**Phosphoinositide 3-kinase regulatory subunit 6 (PIK3R6), Homo sapiens**

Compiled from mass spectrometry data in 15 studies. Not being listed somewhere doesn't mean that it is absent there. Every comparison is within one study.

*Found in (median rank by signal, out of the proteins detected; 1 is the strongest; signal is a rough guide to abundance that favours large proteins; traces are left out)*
platelets | #1800 of 3500 (2 studies, 1500 to 2100)
blood platelets | #2100 of 3700 (2 studies, 2000 to 2200)
adipose tissue mast cells | #2000 of 3000 (1 study)
skin mast cells | #2000 of 2900 (1 study)
skin-derived mast cells | #2800 of 4100 (1 study)
peripheral blood mononuclear cells | #4300 of 6500 (2 studies, 4000 to 4600)
leukemic stem/progenitor cells | #5400 of 7800 (1 study)
lymphoma cell lines | #6000 of 9100 (1 study)

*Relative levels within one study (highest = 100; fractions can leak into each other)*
COG-LL-356h cells 100, SUP-B15 cells 89, TALL-104 cells 55, CCRF-SB cells 50, down to COG-LL-319h cells 5

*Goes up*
EBV infection (7 days) vs uninfected, in primary B cells isolated from human peripheral blood and cultured: 2.8x (n=3)
EBV infection (14 days) vs uninfected, in primary B cells isolated from human peripheral blood and cultured: 4.4x (n=3)
EBV infection (28 days) vs uninfected, in primary B cells isolated from human peripheral blood and cultured: 6.2x (n=3)
14 days on 2D polystyrene vs day 0, in CD34-positive hematopoietic stem cells from mobilized peripheral blood of healthy donors, expanded in vitro: 1.6x (n=4)
CTCF degradation by IAA (48 h) vs untreated, in human SEM B-cell acute lymphoblastic leukemia cells carrying an auxin-inducible degron on CTCF: 1.6x (n=3)

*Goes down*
rosiglitazone vs solvent control, in adipocytes differentiated in culture from stromal vascular fraction cells of human subcutaneous adipose tissue: 1.9x (n=7)

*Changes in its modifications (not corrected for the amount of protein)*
S313 phosphorylation (Q5UE93): CRP-XL (10 µg/ml, 5 min) vs resting, in washed blood platelets from healthy adult volunteers: 3x higher (n=5)
S334 phosphorylation (Q5UE93): CRP-XL (10 µg/ml, 5 min) vs resting, in washed blood platelets from healthy adult volunteers: 5.3x higher (n=5)
S358 phosphorylation (Q5UE93): SCF (30 min) vs untreated, in human skin-derived mast cells cultured from skin: 1.6x lower (n=3)
S358 phosphorylation (Q5UE93): SCF (30 min) vs untreated, in human skin-derived mast cells cultured from foreskin tissue: 1.6x lower (n=3)
S401 phosphorylation (Q5UE93): CRP-XL (10 µg/ml, 5 min) vs resting, in washed blood platelets from healthy adult volunteers: 1.5x lower (n=5)